**Akkermansia muciniphila Amuc_0200 Methylmalonyl-CoA epimerase**

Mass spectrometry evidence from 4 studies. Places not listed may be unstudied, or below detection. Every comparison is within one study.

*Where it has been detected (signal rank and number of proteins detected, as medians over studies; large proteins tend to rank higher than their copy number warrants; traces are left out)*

cultured cells  rank 160 of 1100 (2 studies, 54 to 270)
feces (Mus musculus with Bacteroides caecimuris with Akkermansia muciniphila)  rank 1100 of 3900 (1 study)

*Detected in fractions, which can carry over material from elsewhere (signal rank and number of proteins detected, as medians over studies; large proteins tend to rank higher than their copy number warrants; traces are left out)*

cultured cells, EV-free supernatant  rank 80 of 1000 (1 study)
cultured cells, extracellular vesicles  rank 340 of 1200 (1 study)

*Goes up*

feces of gnotobiotic mice colonized with Bacteroides caecimuris | added Akkermansia muciniphila vs Bacteroides caecimuris alone, in control mice | quantified only in wild type, +Akkermansia (n=6)
feces of gnotobiotic mice colonized with Bacteroides caecimuris | added Akkermansia muciniphila vs Bacteroides caecimuris alone, in Hsp60-deleted mice | quantified only in Hsp60 deletion, +Akkermansia (n=6)

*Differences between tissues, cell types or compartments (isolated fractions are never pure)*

secreted fractions of Akkermansia muciniphila culture medium | extracellular vesicles vs EV-free supernatant | 8.3-fold lower (n=3)